# hscA (Chaperone protein HscA homolog), Pseudomonas putida

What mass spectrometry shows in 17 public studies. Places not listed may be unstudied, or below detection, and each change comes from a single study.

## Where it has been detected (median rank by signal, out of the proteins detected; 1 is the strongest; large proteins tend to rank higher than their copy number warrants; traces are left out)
* cultured cells; #600 of 2000 (16 studies, middle half 560 to 670)

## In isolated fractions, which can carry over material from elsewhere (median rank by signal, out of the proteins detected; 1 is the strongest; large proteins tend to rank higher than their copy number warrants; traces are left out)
* cultured cells, membranes; #590 of 2400 (1 study)

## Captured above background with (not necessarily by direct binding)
* PQQ2 probe vs native PQQ — Pseudomonas putida KT2440 cells labeled in situ and enriched on streptavidin — 2x (n=4)